Rattus norvegicus Serpin B10 (Serpinb10)

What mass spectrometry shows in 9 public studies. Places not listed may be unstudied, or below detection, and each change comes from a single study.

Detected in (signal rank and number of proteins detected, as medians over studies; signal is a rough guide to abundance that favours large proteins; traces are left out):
• saliva — no. 53 of 360 (1 study)
• bronchoalveolar lavage fluid — no. 300 of 470 (1 study)
• spleen — no. 1200 of 2600 (1 study)
• lung — no. 2000 of 5100 (3 studies, 1700 to 2300)
• spinal cord — no. 2700 of 5100 (2 studies, 1600 to 3800)
• left atrium — no. 3300 of 5600 (1 study)
• right atrium — no. 3600 of 5700 (1 study)

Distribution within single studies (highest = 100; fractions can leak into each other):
• lung 100, testis 25, kidney 23

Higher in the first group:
• lung tissue of rats; 3 h after oleic acid vs before treatment: 2× (n=3)
• lung tissue of rats; 6 h after oleic acid vs before treatment: 2.1× (n=3)

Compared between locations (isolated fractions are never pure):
• femoral bone tissue of rats; defect callus with scaffold vs contralateral bone, non-diabetic rats, 21 days: 2.4× lower (n=4)
• femoral bone tissue of rats; defect callus with scaffold vs contralateral bone, diabetic rats, 21 days: 2.6× lower (n=4)
• Rattus norvegicus; lung vs kidney: 4× higher (n=4)